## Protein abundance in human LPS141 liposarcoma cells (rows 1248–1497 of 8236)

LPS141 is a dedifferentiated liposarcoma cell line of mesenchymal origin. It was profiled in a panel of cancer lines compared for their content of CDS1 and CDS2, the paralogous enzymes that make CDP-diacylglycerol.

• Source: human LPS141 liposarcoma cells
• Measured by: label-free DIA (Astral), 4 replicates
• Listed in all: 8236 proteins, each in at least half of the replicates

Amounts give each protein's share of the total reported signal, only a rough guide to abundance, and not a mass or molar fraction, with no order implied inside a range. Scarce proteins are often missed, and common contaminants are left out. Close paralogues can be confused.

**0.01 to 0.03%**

| Symbol | Protein name |
| --- | --- |
| ABCF1 | ATP-binding cassette sub-family F member 1 |
| ACAD9 | Complex I assembly factor ACAD9, mitochondrial |
| ACADVL | Very long-chain specific acyl-CoA dehydrogenase, mitochondrial |
| ACOT13 | Acyl-coenzyme A thioesterase 13 |
| AGPS | Alkyldihydroxyacetonephosphate synthase, peroxisomal |
| AIP | AH receptor-interacting protein |
| AP3B1 | AP-3 complex subunit beta-1 |
| AQR | RNA helicase aquarius |
| ARF5 | ADP-ribosylation factor 5 |
| ARFGAP1 | ADP-ribosylation factor GTPase-activating protein 1 |
| ARPC5L | Actin-related protein 2/3 complex subunit 5-like protein |
| ATOX1 | Copper transport protein ATOX1 |
| BAG6 | Large proline-rich protein BAG6 |
| BPNT1 | 3'(2'),5'-bisphosphate nucleotidase 1 |
| C11orf98 | Uncharacterized protein C11orf98 |
| CAB39 | Calcium-binding protein 39 |
| CAPZA2 | F-actin-capping protein subunit alpha-2 |
| CBX1 | Chromobox protein homolog 1 |
| CCAR2 | Cell cycle and apoptosis regulator protein 2 |
| CCDC12 | Coiled-coil domain-containing protein 12 |
| CDC5L | Cell division cycle 5-like protein |
| CHMP1A | Charged multivesicular body protein 1a |
| CISD1 | CDGSH iron-sulfur domain-containing protein 1 |
| CLINT1 | Clathrin interactor 1 |
| CNTNAP4 | Contactin-associated protein-like 4 |
| COG2 | Conserved oligomeric Golgi complex subunit 2 |
| COG6 | Conserved oligomeric Golgi complex subunit 6 |
| COPS6 | COP9 signalosome complex subunit 6 |
| COPS8 | COP9 signalosome complex subunit 8 |
| CPNE3 | Copine-3 |
| CPSF7 | Cleavage and polyadenylation specificity factor subunit 7 |
| CRK | Adapter molecule crk |
| CSNK2A2 | Casein kinase II subunit alpha' |
| CTBP2 | C-terminal-binding protein 2 |
| CYRIB | CYFIP-related Rac1 interactor B |
| DDX19A/DDX19B | ATP-dependent RNA helicase DDX19A |
| DDX46 | Probable ATP-dependent RNA helicase DDX46 |
| DENR | Density-regulated protein |
| DNAJC3 | DnaJ homolog subfamily C member 3 |
| DNAJC9 | DnaJ homolog subfamily C member 9 |
| DPP9 | Dipeptidyl peptidase 9 |
| DRG1 | Developmentally-regulated GTP-binding protein 1 |
| EDC4 | Enhancer of mRNA-decapping protein 4 |
| EGFR | Epidermal growth factor receptor |
| EHD1 | EH domain-containing protein 1 |
| EIF1/EIF1B | Eukaryotic translation initiation factor 1 |
| EIF2AK2 | Interferon-induced, double-stranded RNA-activated protein kinase |
| EIF3A | Eukaryotic translation initiation factor 3 subunit A |
| EMC6 | ER membrane protein complex subunit 6 |
| EMC7 | Endoplasmic reticulum membrane protein complex subunit 7 |
| ERP29 | Endoplasmic reticulum resident protein 29 |
| ESYT1 | Extended synaptotagmin-1 |
| FN1 | Fibronectin |
| FSTL1 | Follistatin-related protein 1 |
| GALK1 | Galactokinase |
| GLG1 | Golgi apparatus protein 1 |
| GLS | Glutaminase kidney isoform, mitochondrial |
| GMPPB | Mannose-1-phosphate guanylyltransferase catalytic subunit beta |
| GNL3 | Guanine nucleotide-binding protein-like 3 |
| GNPDA1 | Glucosamine-6-phosphate deaminase 1 |
| GOLIM4 | Golgi integral membrane protein 4 |
| GPS1 | COP9 signalosome complex subunit 1 |
| GRHPR | Glyoxylate reductase/hydroxypyruvate reductase |
| GRSF1 | G-rich sequence factor 1 |
| H2BC1/H2BK1/H2BC26/… | Histone H2B type 1-A |
| HEATR1 | HEAT repeat-containing protein 1 |
| HK2 | Hexokinase-2 |
| HTATSF1 | 17S U2 SnRNP complex component HTATSF1 |
| HUWE1 | E3 ubiquitin-protein ligase HUWE1 |
| HYPK | Huntingtin-interacting protein K |
| IGF2BP3 | Insulin-like growth factor 2 mRNA-binding protein 3 |
| IMPA1 | Inositol monophosphatase 1 |
| IST1 | IST1 homolog |
| ITGA4 | Integrin alpha-4 |
| ITGB5 | Integrin beta-5 |
| KANK2 | KN motif and ankyrin repeat domain-containing protein 2 |
| KATNAL2 | Katanin p60 ATPase-containing subunit A-like 2 |
| KPNA3 | Importin subunit alpha-4 |
| KPNA4 | Importin subunit alpha-3 |
| LGALS3BP | Galectin-3-binding protein |
| LIMS1/LIMS2 | LIM and senescent cell antigen-like-containing domain protein 1 |
| LLPH | Protein LLP homolog |
| LMO7 | LIM domain only protein 7 |
| LSM8 | U6 snRNA-associated Sm-like protein LSm8 |
| LUC7L2 | Putative RNA-binding protein Luc7-like 2 |
| MACF1 | Microtubule-actin cross-linking factor 1, isoforms 1/2/3/4/5 |
| MANF | Mesencephalic astrocyte-derived neurotrophic factor |
| MAT2B | Methionine adenosyltransferase 2 subunit beta |
| MKI67 | Proliferation marker protein Ki-67 |
| MSH2 | DNA mismatch repair protein Msh2 |
| MTHFD1L | Monofunctional C1-tetrahydrofolate synthase, mitochondrial |
| MTREX | Exosome RNA helicase MTR4 |
| MYH10 | Myosin-10 |
| MYO1B | Unconventional myosin-Ib |
| NAA10 | N-alpha-acetyltransferase 10 |
| NAA15 | N-alpha-acetyltransferase 15, NatA auxiliary subunit |
| NAMPT | Nicotinamide phosphoribosyltransferase |
| NASP | Nuclear autoantigenic sperm protein |
| NCAPG | Condensin complex subunit 3 |
| NCAPH | Condensin complex subunit 2 |
| NDUFA4 | Cytochrome c oxidase subunit NDUFA4 |
| NEMF | Ribosome quality control complex subunit NEMF |
| NGDN | Neuroguidin |
| NHERF1 | Na(+)/H(+) exchange regulatory cofactor NHE-RF1 |
| NHP2 | H/ACA ribonucleoprotein complex subunit 2 |
| NKRF | NF-kappa-B-repressing factor |
| NOC2L | Nucleolar complex protein 2 homolog |
| NUMA1 | Nuclear mitotic apparatus protein 1 |
| NUP50 | Nuclear pore complex protein Nup50 |
| OXCT1 | Succinyl-CoA:3-ketoacid coenzyme A transferase 1, mitochondrial |
| P4HA2 | Prolyl 4-hydroxylase subunit alpha-2 |
| PAIP1 | Polyadenylate-binding protein-interacting protein 1 |
| PAK2 | Serine/threonine-protein kinase PAK 2 |
| PARVA | Alpha-parvin |
| PDCD11 | Protein RRP5 homolog |
| PDCD6 | Programmed cell death protein 6 |
| PDHA1 | Pyruvate dehydrogenase E1 component subunit alpha, somatic form, mitochondrial |
| PDHB | Pyruvate dehydrogenase E1 component subunit beta, mitochondrial |
| PEA15 | Astrocytic phosphoprotein PEA-15 |
| PGRMC2 | Membrane-associated progesterone receptor component 2 |
| PLEKHA5 | Pleckstrin homology domain-containing family A member 5 |
| PMPCB | Mitochondrial-processing peptidase subunit beta |
| PNO1 | RNA-binding protein PNO1 |
| PPAN | Suppressor of SWI4 1 homolog |
| PPP1CC | Serine/threonine-protein phosphatase PP1-gamma catalytic subunit |
| PPP2R2A | Serine/threonine-protein phosphatase 2A 55 kDa regulatory subunit B alpha isoform |
| PRKAR2A | cAMP-dependent protein kinase type II-alpha regulatory subunit |
| PRPF40A | Pre-mRNA-processing factor 40 homolog A |
| PSMD10 | 26S proteasome non-ATPase regulatory subunit 10 |
| PSMD3 | 26S proteasome non-ATPase regulatory subunit 3 |
| PTP4A2 | Protein tyrosine phosphatase type IVA 2 |
| PTPN11 | Tyrosine-protein phosphatase non-receptor type 11 |
| PURA | Transcriptional activator protein Pur-alpha |
| PXN | Paxillin |
| RAB13 | Ras-related protein Rab-13 |
| RAB3B | Ras-related protein Rab-3B |
| RAC2 | Ras-related C3 botulinum toxin substrate 2 |
| RAP1B/RAP1BL | Ras-related protein Rap-1b |
| RCN2 | Reticulocalbin-2 |
| RDH14 | Retinol dehydrogenase 14 |
| RELA | Transcription factor p65 |
| RFC3 | Replication factor C subunit 3 |
| RHEB | GTP-binding protein Rheb |
| RMDN1 | Regulator of microtubule dynamics protein 1 |
| ROCK2 | Rho-associated protein kinase 2 |
| RPA3 | Replication protein A 14 kDa subunit |
| RPL26L1 | Ribosomal protein uL24-like |
| RPRD1B | Regulation of nuclear pre-mRNA domain-containing protein 1B |
| SAAL1 | Protein SAAL1 |
| SART1 | U4/U6.U5 tri-snRNP-associated protein 1 |
| SCARB2 | Lysosome membrane protein 2 |
| SEC23A | Protein transport protein Sec23A |
| SEC23B | Protein transport protein Sec23B |
| SERPINB6 | Serpin B6 |
| SGPL1 | Sphingosine-1-phosphate lyase 1 |
| SLC25A4 | ADP/ATP translocase 1 |
| SLC7A1 | High affinity cationic amino acid transporter 1 |
| SMARCA5 | SWI/SNF-related matrix-associated actin-dependent regulator of chromatin subfamily A member 5 |
| SMU1 | WD40 repeat-containing protein SMU1 |
| SNAP29 | Synaptosomal-associated protein 29 |
| SNX6 | Sorting nexin-6 |
| STAT3 | Signal transducer and activator of transcription 3 |
| STRBP | Spermatid perinuclear RNA-binding protein |
| STT3B | Dolichyl-diphosphooligosaccharide--protein glycosyltransferase subunit STT3B |
| SUCLG2 | Succinate--CoA ligase [GDP-forming] subunit beta, mitochondrial |
| SWAP70 | Switch-associated protein 70 |
| TCERG1 | Transcription elongation regulator 1 |
| TCOF1 | Treacle protein |
| TJP1 | Tight junction protein 1 |
| TMCO1 | Calcium load-activated calcium channel |
| TMPO | Lamina-associated polypeptide 2, isoform alpha |
| TOMM20 | Mitochondrial import receptor subunit TOM20 homolog |
| TOP2A | DNA topoisomerase 2-alpha |
| TTC4 | Tetratricopeptide repeat protein 4 |
| TXNDC12 | Thioredoxin domain-containing protein 12 |
| TXNDC17 | Thioredoxin domain-containing protein 17 |
| U2SURP | U2 snRNP-associated SURP motif-containing protein |
| UACA | Uveal autoantigen with coiled-coil domains and ankyrin repeats |
| UBR4 | E3 ubiquitin-protein ligase UBR4 |
| UMPS | Uridine 5'-monophosphate synthase |
| UNC45A | Protein unc-45 homolog A |
| WBP2 | WW domain-binding protein 2 |
| WDR43 | WD repeat-containing protein 43 |
| WNK1 | Serine/threonine-protein kinase WNK1 |
| XRN2 | 5'-3' exoribonuclease 2 |
| YTHDF2 | YTH domain-containing family protein 2 |
| ZC3H15 | Zinc finger CCCH domain-containing protein 15 |

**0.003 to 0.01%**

| Gene | Description |
| --- | --- |
| ACADM | Medium-chain specific acyl-CoA dehydrogenase, mitochondrial |
| AKAP12 | A-kinase anchor protein 12 |
| ALDH9A1 | 4-trimethylaminobutyraldehyde dehydrogenase |
| ARHGEF1 | Rho guanine nucleotide exchange factor 1 |
| BPNT2 | Golgi-resident adenosine 3',5'-bisphosphate 3'-phosphatase |
| CBR1 | Carbonyl reductase [NADPH] 1 |
| CFL2 | Cofilin-2 |
| CHCHD2/CHCHD2P9 | Coiled-coil-helix-coiled-coil-helix domain-containing protein 2 |
| COPZ1 | Coatomer subunit zeta-1 |
| CTNND1 | Catenin delta-1 |
| DAB2 | Disabled homolog 2 |
| DCTN3 | Dynactin subunit 3 |
| DHX30 | ATP-dependent RNA helicase DHX30 |
| DR1 | Protein Dr1 |
| ECI1 | Enoyl-CoA delta isomerase 1, mitochondrial |
| FADD | FAS-associated death domain protein |
| FOXK1 | Forkhead box protein K1 |
| GMFB | Glia maturation factor beta |
| GNB4 | Guanine nucleotide-binding protein subunit beta-4 |
| GPD2 | Glycerol-3-phosphate dehydrogenase, mitochondrial |
| GPX8 | Probable glutathione peroxidase 8 |
| GTF2F2 | General transcription factor IIF subunit 2 |
| H1-3 | Histone H1.3 |
| HCFC1 | Host cell factor 1 |
| HDGFL2 | Hepatoma-derived growth factor-related protein 2 |
| HMGCS1 | Hydroxymethylglutaryl-CoA synthase, cytoplasmic |
| ILKAP | Integrin-linked kinase-associated serine/threonine phosphatase 2C |
| IPO4 | Importin-4 |
| ISOC1 | Isochorismatase domain-containing protein 1 |
| KLC2 | Kinesin light chain 2 |
| MBOAT7 | Membrane-bound acylglycerophosphatidylinositol O-acyltransferase MBOAT7 |
| MRPS22 | Small ribosomal subunit protein mS22 |
| NCAPD2 | Condensin complex subunit 1 |
| NCLN | BOS complex subunit NCLN |
| NOMO1/NOMO2 | BOS complex subunit NOMO1 |
| PARP4 | Protein mono-ADP-ribosyltransferase PARP4 |
| PDCL3 | Phosducin-like protein 3 |
| PHPT1 | 14 kDa phosphohistidine phosphatase |
| POLR2E | DNA-directed RNA polymerases I, II, and III subunit RPABC1 |
| PRPF31 | U4/U6 small nuclear ribonucleoprotein Prp31 |
| PRPF4 | U4/U6 small nuclear ribonucleoprotein Prp4 |
| PRRC1 | Protein PRRC1 |
| PSAP | Prosaposin |
| PSMD5 | 26S proteasome non-ATPase regulatory subunit 5 |
| PSPC1 | Paraspeckle component 1 |
| PTPA | Serine/threonine-protein phosphatase 2A activator |
| RAB18 | Ras-related protein Rab-18 |
| RAB35 | Ras-related protein Rab-35 |
| RABGGTB | Geranylgeranyl transferase type-2 subunit beta |
| RCN3 | Reticulocalbin-3 |
| RIPK1 | Receptor-interacting serine/threonine-protein kinase 1 |
| ROMO1 | Reactive oxygen species modulator 1 |
| RPL39/RPL39P5 | Large ribosomal subunit protein eL39 |
| SH3BGRL | Adapter SH3BGRL |
| STOM | Stomatin |
| STOML2 | Stomatin-like protein 2, mitochondrial |
| SUGT1 | Protein SGT1 homolog |
| THG1L | Probable tRNA(His) guanylyltransferase |
| TM9SF3 | Transmembrane 9 superfamily member 3 |
| TUBB2A/TUBB2B | Tubulin beta-2A chain |
| UBA3 | NEDD8-activating enzyme E1 catalytic subunit |
| UBE2K | Ubiquitin-conjugating enzyme E2 K |
| UBTF | Nucleolar transcription factor 1 |